## Akkermansia muciniphila rplP (Large ribosomal subunit protein uL16)

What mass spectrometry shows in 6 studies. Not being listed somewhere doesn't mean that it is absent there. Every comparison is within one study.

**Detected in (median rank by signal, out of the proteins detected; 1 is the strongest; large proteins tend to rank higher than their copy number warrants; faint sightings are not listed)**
cultured cells — #190 of 1400 (4 studies, 110 to 880)

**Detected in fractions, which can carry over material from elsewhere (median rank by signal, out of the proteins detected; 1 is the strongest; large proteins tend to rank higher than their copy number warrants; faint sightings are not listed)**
cultured cells, extracellular vesicles — #310 of 1400 (2 studies, 290 to 320)

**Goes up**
feces of gnotobiotic mice colonized with Bacteroides caecimuris; added Akkermansia muciniphila vs Bacteroides caecimuris alone, in control mice: quantified only in wild type, +Akkermansia (n=6)

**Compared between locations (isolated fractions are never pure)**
secreted fractions of Akkermansia muciniphila culture medium; extracellular vesicles vs EV-free supernatant: 9× higher (n=3)